Title: Gulonic acid gamma-lactone

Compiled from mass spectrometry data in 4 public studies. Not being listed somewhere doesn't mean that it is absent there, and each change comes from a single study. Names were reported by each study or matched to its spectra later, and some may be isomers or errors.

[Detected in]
- urine (Mus musculus)  2 studies
- liver (Mus musculus)  2 studies
- cecal contents (Mus musculus with Bacteroides thetaiotaomicron with Collinsella aerofaciens with Eubacterium rectale with Parabacteroides distasonis with Edwardsiella tarda)  1 study
- cecal contents (Mus musculus with Bacteroides thetaiotaomicron with Collinsella aerofaciens with Eubacterium rectale with Parabacteroides distasonis with Edwardsiella tarda with Clostridium sporogenes)  1 study
- cecal contents (Mus musculus with Bacteroides thetaiotaomicron)  1 study
- feces (Mus musculus with Bacteroides thetaiotaomicron with Collinsella aerofaciens with Eubacterium rectale with Parabacteroides distasonis with Edwardsiella tarda)  1 study
- feces (Mus musculus with Bacteroides thetaiotaomicron with Collinsella aerofaciens with Eubacterium rectale with Parabacteroides distasonis with Edwardsiella tarda with Clostridium sporogenes)  1 study
- feces (Mus musculus with Bacteroides thetaiotaomicron)  1 study
- urine (Mus musculus with Bacteroides thetaiotaomicron with Collinsella aerofaciens with Eubacterium rectale with Parabacteroides distasonis with Edwardsiella tarda)  1 study
- urine (Mus musculus with Bacteroides thetaiotaomicron with Collinsella aerofaciens with Eubacterium rectale with Parabacteroides distasonis with Edwardsiella tarda with Clostridium sporogenes)  1 study
- urine (Mus musculus with Bacteroides thetaiotaomicron)  1 study
- urine (Mus musculus with Clostridium sporogenes)  1 study
- cecal contents (Mus musculus)  1 study
- spleen (Mus musculus)  1 study
- blood serum (Mus musculus)  1 study
- cultured cells (Saccharomyces cerevisiae)  1 study

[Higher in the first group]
- SPF microbiota colonization vs germ-free — serum of 12-week-old mice — 2.2-fold (n=6)
- five-member bacterial community vs germ-free — cecal contents of adult male Swiss Webster mice — 180-fold (n=5)
- six-member bacterial community vs germ-free — cecal contents of adult male Swiss Webster mice — 160-fold (n=5)
- conventional microbiota vs germ-free — cecal contents of adult male Swiss Webster mice — 11-fold (n=3)
- Bacteroides thetaiotaomicron mono-colonization vs germ-free — cecal contents of adult male Swiss Webster mice — 85-fold (n=4)
- SPF microbiota colonization vs germ-free — cecum content of 12-week-old mice — 2.1-fold (n=7)
- conventional microbiota vs germ-free — feces of adult male Swiss Webster mice — 11-fold (n=3)
- Bacteroides thetaiotaomicron mono-colonization vs germ-free — feces of adult male Swiss Webster mice — 230-fold (n=4)
- five-member bacterial community vs germ-free — urine of adult male Swiss Webster mice — 2.5-fold (n=3)

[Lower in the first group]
- Clostridium sporogenes mono-colonization vs germ-free — urine of adult male Swiss Webster mice — 1.9-fold (n=3)